## Danio rerio tuba2 (Tubulin alpha chain)

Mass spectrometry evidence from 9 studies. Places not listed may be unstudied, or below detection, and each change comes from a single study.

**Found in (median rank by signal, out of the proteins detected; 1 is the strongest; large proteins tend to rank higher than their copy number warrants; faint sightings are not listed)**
• telencephalon [#12 of 700 (1 study)]
• tectum and habenula [#13 of 720 (1 study)]
• medulla oblongata [#28 of 580 (1 study)]
• embryo [#270 of 3800 (1 study)]
• eye [#330 of 1700 (2 studies, 280 to 380)]
• sperm [#800 of 4700 (1 study)]
• PAC2 cells [#1000 of 6400 (1 study)]
• larval trunk [#1500 of 5700 (1 study)]
• atrium [#1700 of 5300 (1 study)]

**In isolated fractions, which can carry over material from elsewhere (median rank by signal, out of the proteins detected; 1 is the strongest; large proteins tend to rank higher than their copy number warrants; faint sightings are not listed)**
• brain, myelin [#9 of 480 (1 study)]

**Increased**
• bbs1 knockout vs wild type — whole eyes of adult zebrafish — 1.8x (n=4)